== Lipids of human A375 melanoma cells, positive-ion LC-MS (1 to 255 of 510) ==

These are drug-naive human A375 melanoma cells, a BRAF V600E line, grown in medium with fetal bovine serum and extracted with methanol. Lipids were analysed by reverse-phase liquid chromatography with positive-ion electrospray. This mode captures phosphatidylcholines and sphingomyelins well, along with neutral lipids such as cholesterol, cholesterol esters, diacylglycerols and triglycerides.

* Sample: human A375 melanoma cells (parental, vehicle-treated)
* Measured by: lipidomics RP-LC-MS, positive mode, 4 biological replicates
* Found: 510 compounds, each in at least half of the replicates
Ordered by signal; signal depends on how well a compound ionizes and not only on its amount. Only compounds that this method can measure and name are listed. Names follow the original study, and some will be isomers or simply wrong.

PC 16:0_18:1; PC 36:2; PC 16:0_16:1; PC 36:1; PC 34:2; Cholesterol; PE 18:0_18:1; PC 16:0_16:0; PC 30:0; PC 33:2; PC 36:3; PC O-34:1; PC 34:0; TG 16:0_18:1_18:1; PE 18:1_18:1; PC 35:4; PE 18:0_20:4; SM 18:0;O2/16:1; PC 35:1; SM 42:2;O2; PC 36:4; PE 16:0_18:1; PE O-35:4; PC O-32:1; PC 35:2; PC 38:5; PC 38:4; PE P-16:0_22:5; PE P-16:0_22:4.
PE P-16:0_20:4; PC 38:6; TG 16:0_16:0_18:1; DG 16:0_18:0; TG 16:0_16:1_18:1; PC 30:1; CE 22:6; PE 18:0_22:6; PC 37:6 or PE 38:3; SM 18:1;O2/24:0; PC 32:2; PC O-32:0; PE P-16:0_18:1; TG 16:0_18:0_18:1; PC 38:2; PS 18:0_18:1; TG 18:0_18:1_18:1; PC 40:6; Cer 18:0;O3/24:0; TG 18:1_18:1_18:1; HexCer 18:0;O3/24:0 or HexCer 18:1;O2/24:0; DG 18:0_18:0; PC 38:3; PE P-16:0_22:6; PC 37:5; PE 18:0_22:5; DG O-36:2; CE 22:5; TG 46:8.
Cer 18:0;O3/24:1; PE 18:1_20:4; PC 40:7; PC 28:0; TG 16:1_18:1_18:1; PC 40:5; PE P-18:1_22:5; PC O-36:2; PC 34:3; PE O-36:2; Cer 18:1;O2/24:0; HexCer 18:1;O2/24:1; PC 37:2; PI 18:0_20:4; TG 14:0_16:0_18:1; PE P-18:0_18:1; PE 18:1_18:2; PE P-18:0_22:5 or PE O-40:6; PC 36:5; SM 42:3;O2; PC O-36:4; DG 16:0_16:0; Cer 18:1;O2/24:1; PE O-36:6; PC 31:0; PS O-35:4; PS 16:0_18:1; SM 36:1;O2; PC O-36:1.
PC O-38:5; PC 33:0; PC 31:1; PC 31:2 or PE 16:1_18:1; PC O-38:6; DG 16:0_18:1; DG O-34:3; Cer 42:1;O2; SM 34:2;O2; Cer 18:0;O3/22:0; Cer 18:1;O2/16:0; Cer 18:0;O3/16:0; PC 38:1; TG 16:0_17:1_18:1; PC O-30:0; PC O-36:5; PI 18:1_18:1; PE 18:0_22:4; TG 16:0_18:1_19:1; PE 16:0_20:4; PC 33:4; PE P-18:1_18:1; TG 18:1_18:1_18:2; PC O-20:4_18:0; DG O-36:4; PS 18:0_22:5 or PG 18:1_22:6; CE 20:4; MG 18:2; PE 18:0_20:1.
PC 40:4; PS 18:0_22:6; Cer 42:2;O2; PC 17:1_17:0; PS 18:1_18:1; SM 41:2;O2; CE 18:1; CE 22:4; PS O-37:5; PI 18:0_18:1; DG O-34:1; DG O-32:0; CE 24:5; DG O-36:3; TG 19:1_16:0_16:0; PE P-16:0_20:5; SM 32:1;O2; Cer 18:0;O3/18:0; DG O-18:2; TG 20:1_18:1_18:1; HexCer 42:1;O2; HexCer 42:0;O3; Cer 18:1;O2/22:0; SM 41:1;O2; PS 18:0_20:2; PC 16:1_13:0; PE 16:0_22:6; TG 16:1_14:0_18:1; PC 22:6_13:0.
DG O-34:2; PC 40:2; PC 29:0; PC O-40:6; PE P-18:1_22:6; Cer 18:1;O3/24:1; TG 16:0_16:0_17:1; TG 16:0_18:1_22:4; SM 33:1;O2; LPC 16:0; TG 17:1_18:1_18:1; TG 16:0_16:1_18:2; PI 18:1_20:4; CE 20:5; PC 44:11; PE P-18:0_22:4; TG 16:0_18:1_22:5; PE 45:7; TG 16:0_16:0_16:0; LPE 18:0; TG 16:0_18:1_20:4; LPE O-18:0; DG 18:0_18:1; PC O-40:5; PC 37:3; HexCer 18:0;O3/23:0; HexCer 18:1;O2/23:0; PE P-16:0_18:2 or PE O-34:3; Hex2Cer 18:0;O3/24:0 or Hex2Cer 18:1;O2/24:0.
TG 18:1_18:1_20:2; PE O-37:5 or PC O-14:1_20:4; CE 20:3; PC 16:1_21:0; DG 18:1_18:1; PC 40:1; TG 16:1_18:1_18:2; TG 14:0_16:0_16:1; PC 44:10; HexCer 42:2;O2; PC 35:3; PC 42:6; Cer 18:2;O2/24:1; PC O-14:1_16:0; Cer 18:1;O2/23:0; Cer 18:0;O3/23:0; PC 40:3; Cer 18:1;O2/18:0; CE 18:2; Hex2Cer 18:0;O3/24:1; Hex2Cer 18:1;O2/24:1; HexCer 18:1;O2/16:0; PC 42:1; HexCer 18:1;O2/18:0; TG 18:0_18:1_19:1; LPC 18:1; PE 42:1; PC 39:1; PE O-32:2.
Cer 36:1;O2; PC 42:2; PG 18:1_18:1; TG 18:1_14:0_17:1; DG O-32:3; TG 18:1_18:1_22:4; PS 18:0_20:4; GM3 42:1;O2; PI O-37:4; PC 39:4; PI 34:1; TG 19:1_18:1_18:1; PE 48:0 or TG 16:1_18:1_22:5; DG O-32:1; DG O-34:4; PS 18:0_20:3; PC 42:5; SM 35:1;O2; ZyE 20:4; PS 18:0_18:0; PC 34:4; TG 18:1_18:1_22:5; PI 16:0_20:4; CE 24:4; Cer 18:2;O2/22:0; Cer 18:1;O3/22:0; TG 16:1_18:1_20:4; TG 16:0_18:1_24:1; PC O-38:1.
PI O-37:5 or ST 38:4;O3; PC 37:4; Hex3Cer 18:1;O2/24:0; Hex3Cer 18:0;O3/24:0; TG 14:0_16:0_16:0; Coenzyme Q10; DG 16:0_16:1; CE 18:3; PS O-18:3_18:1; PC 36:6; PG 16:0_18:1; TG 18:1_18:1_22:1; CE 24:6; PE 16:0_20:5; PE O-32:1 or PE P-16:0_16:0; TG 17:1_17:1_17:1; LPE 18:1; Hex2Cer 18:1;O2/22:0; Hex2Cer 18:0;O3/22:0; LPE O-18:1; PC 38:7; PC O-42:5; TG 18:0_18:1_22:4.

Phosphatidylcholines dominate the top of the list, led by PC 16:0_18:1, with free cholesterol among the most abundant species and sphingomyelins and plasmalogen phosphatidylethanolamines (PE P-16:0 species) also well represented. Triglycerides such as TG 16:0_18:1_18:1 and cholesterol esters rich in 22:6 and 22:5 chains represent stored neutral lipid.